## Ribosome maturation factor RimM (rimM), Zymomonas mobilis

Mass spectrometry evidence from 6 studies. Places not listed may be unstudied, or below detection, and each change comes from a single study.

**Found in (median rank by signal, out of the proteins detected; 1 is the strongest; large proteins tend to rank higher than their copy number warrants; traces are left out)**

cultured cells  rank 820 of 1500 (6 studies, 590 to 1100)

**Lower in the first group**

cellobiose-adapted growth vs glucose growth [cell pellets of Zymomonas mobilis ZM4 expressing Caulobacter crescentus glycosyl hydrolase GH3]: 1.7-fold (n=3)
cellobiose-adapted growth vs glucose growth [extracellular fraction (culture supernatant) of Zymomonas mobilis ZM4 expressing Caulobacter crescentus glycosyl hydrolase GH3]: 2.2-fold (n=3)
sucrose-adapted growth vs glucose growth [extracellular fraction (culture supernatant) of Zymomonas mobilis ZM4 expressing Caulobacter crescentus glycosyl hydrolase GH3]: 1.6-fold (n=3)